Clostridioides difficile Methylglyoxal synthase (mgsA)

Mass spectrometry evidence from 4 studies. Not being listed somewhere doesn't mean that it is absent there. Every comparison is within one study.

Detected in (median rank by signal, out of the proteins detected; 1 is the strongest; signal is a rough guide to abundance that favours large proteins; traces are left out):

- cultured cells | rank 400 of 1600 (3 studies, 350 to 1100)
- spores | rank 640 of 1100 (1 study)
- cultured cells (Clostridioides difficile with Agathobacter rectalis) | rank 810 of 1700 (1 study)

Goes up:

- co-culture with Agathobacter rectalis vs mono-culture, in Clostridioides difficile 630 grown anaerobically in mGAM medium: 1.6× (n=4)